# Enc1 – Ectoderm-neural cortex protein 1, Mus musculus

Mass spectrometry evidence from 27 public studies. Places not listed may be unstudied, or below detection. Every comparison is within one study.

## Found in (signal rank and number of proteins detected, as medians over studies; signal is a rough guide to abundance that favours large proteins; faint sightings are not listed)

- NSC-34 cells: #1000 of 6300 (1 study)
- primary neurons: #1800 of 9200 (1 study)
- cortical neurons (Mus musculus with West Nile virus): #2100 of 4800 (1 study)
- forebrain excitatory neurons: #2900 of 4700 (1 study)
- Hepa 1-6 cells: #4000 of 7800 (1 study)
- hippocampal neurons: #4100 of 8000 (1 study)
- primary myoblasts: #3500 of 6000 (1 study)
- cortical neurons: #3300 of 4900 (3 studies, 2000 to 3600)
- cortical astrocytes: #4000 of 6500 (1 study)
- hippocampus: #4300 of 7500 (2 studies, 4200 to 4300)
- embryonic cerebral cortex: #3900 of 6200 (2 studies, 3600 to 4300)
- brain: #5000 of 9400 (3 studies, 2800 to 6200)
- embryonic stem cells: #4400 of 6400 (1 study)
- podocytes: #5000 of 7400 (1 study)

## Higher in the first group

- T-cadherin siRNA vs control siRNA [C2C12 mouse myotubes]: 1.7-fold (n=4)
- CD3/CD28 activation for 48 h vs non-stimulated, empty vector [primary CD4+ T cells from mice transduced with an empty vector]: quantified only in Control 48 h (n=4)
- 48 h of epiblast-like cell induction vs untreated [mouse embryonic stem cells (E14TG2a) differentiated towards epiblast-like cells]: quantified only in 48 h (n=4)
- E15.5 vs E14 [neocortex lysate of CD-1 mice]: 1.7-fold (n=3)

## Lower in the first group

- 2i + LIF medium vs serum + LIF medium [46C mouse embryonic stem cells]: 1.9-fold (n=2)
- 96 h vs 0 h [mouse embryonic stem cell-derived gastruloids]: quantified only in 0 h (n=3)
- 120 h vs 0 h [mouse embryonic stem cell-derived gastruloids]: quantified only in 0 h (n=3)
- tirapazamine-resistant subline (kept in 5 µM tirapazamine) vs parental line [mouse MH22a hepatoma cells]: 1.7-fold (n=3)

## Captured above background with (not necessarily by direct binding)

- wild-type bait pull-down vs control pull-down [affinity pull-downs from cultured mouse cells]: 2.9-fold (n=3)

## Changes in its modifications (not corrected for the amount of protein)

- S406 phosphorylation (O35709): Fgfr2 lacking exon 18 overexpression vs GFP [mouse NMuMG mammary epithelial cells stably expressing the indicated construct]: 2.2-fold higher (n=4)
- S406 phosphorylation (O35709): Fgfr2 lacking exon 18 fused to Bicc1 vs full-length Fgfr2 fused to Bicc1 [mouse NMuMG mammary epithelial cells stably expressing the indicated construct]: 2.7-fold higher (n=3)